Polar metabolites of human HL-60 leukemia cells by negative-mode LC-MS

HL-60 is a human acute myeloid leukemia cell line grown in suspension. These cells were cultured in RPMI medium with fetal bovine serum and received vehicle for 15 hours as the control arm of a drug study. They were pelleted and flash frozen without a wash, then extracted for untargeted reversed-phase LC-MS in negative ion mode.

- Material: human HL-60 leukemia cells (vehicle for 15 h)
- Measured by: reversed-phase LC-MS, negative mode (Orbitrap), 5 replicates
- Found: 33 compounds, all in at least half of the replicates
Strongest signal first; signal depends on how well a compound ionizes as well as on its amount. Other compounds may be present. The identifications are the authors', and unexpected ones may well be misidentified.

1. Glutamic acid
2. Glyceraldehyde or Lactic acid
3. Glucose or Fructose
4. Glutathione
5. N-Acetylaspartic acid
6. Citric acid
7. Hypoxanthine
8. Malic acid
9. ADP
10. UMP
11. Pyroglutamic acid
12. Dihydroxyacetone phosphate
13. Inosine
14. Aspartic acid
15. Taurine
16. Phosphocholine
17. Glutamine
18. N-Acetylneuraminic acid
19. Ribose 5-phosphate or Ribulose 5-phosphate
20. Fructose 1,6-bisphosphate
21. Hexose
22. Creatine
23. CMP
24. Sarcosine or beta-Alanine
25. Guanine
26. Uric acid
27. LPE 18:0
28. Glycerol 2-phosphate or Glycerol 3-phosphate
29. N-Acetylglutamic acid
30. LPE 20:4
31. Disaccharide
32. Isocitric acid
33. LPE 18:1

Glutamate, glutathione and intermediates of glycolysis and the TCA cycle (citrate, malate, dihydroxyacetone phosphate) rank high, as expected for proliferating cells. Because the pellets were not washed, some of the glucose signal and other medium components may come from residual RPMI rather than from inside the cells.